# ctaB2 Protoheme IX farnesyltransferase 2 in Bacillus subtilis

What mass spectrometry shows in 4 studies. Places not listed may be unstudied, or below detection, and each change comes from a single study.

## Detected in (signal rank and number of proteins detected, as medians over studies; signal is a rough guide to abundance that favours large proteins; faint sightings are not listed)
• cultured cells [#1200 of 1700 (2 studies, 1100 to 1200)]

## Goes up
• crude membrane fraction of Bacillus subtilis 168 carrying pRAG3::isaA grown in LB medium | subtilin-induced IsaA production (2 h) vs non-induced | quantified only in IsaA induced (n=3)

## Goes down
• Bacillus subtilis PY79 cells with stop codons in rsbRA and rsbS and deletion of other stressosome components | 3% ethanol (60 min) vs untreated, in rsbRA/rsbS stop-codon strain | quantified only in Stop untreated (n=3)
• Bacillus subtilis cultures grown in LB medium at 37 °C | 15 min at 54 °C vs before heat shock, wild type | 5.4x (n=3)
• Bacillus subtilis cultures grown in LB medium at 37 °C | 30 min at 54 °C vs before heat shock, ymcA deletion | 7x (n=3)